hpo-31 – CCA tRNA nucleotidyltransferase 1, mitochondrial in Caenorhabditis elegans

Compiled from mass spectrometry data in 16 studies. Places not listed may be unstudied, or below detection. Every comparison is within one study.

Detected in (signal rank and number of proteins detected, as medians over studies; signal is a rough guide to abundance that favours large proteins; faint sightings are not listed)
  whole animal — #2000 of 5000 (3 studies, 1700 to 2200)
  whole body — #2400 of 5100 (3 studies, 1900 to 3200)
  young adult — #2500 of 5200 (2 studies, 2400 to 2700)
  whole organism — #2500 of 4100 (6 studies, 2000 to 3200)

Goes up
  insoluble fraction of lysate from non-synchronized hsp-17 deletion Caenorhabditis elegans heated at 37 °C | added Sip1 vs no added chaperone | 5x (n=4)
  whole adult C. elegans worms | day 15 vs day 1 of adulthood, wild type | 2.8x (n=4)

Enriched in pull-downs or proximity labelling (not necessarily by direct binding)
  antiserum co-immunoprecipitations from lysate of mixed-stage Caenorhabditis elegans worms | Sip1 pull-down vs pre-immune serum control, at 20 °C | quantified only in Sip1 20 °C (n=3)
  antiserum co-immunoprecipitations from lysate of mixed-stage Caenorhabditis elegans worms | Hsp16.2 pull-down vs pre-immune serum control, at 20 °C | quantified only in Hsp16.2 20 °C (n=3)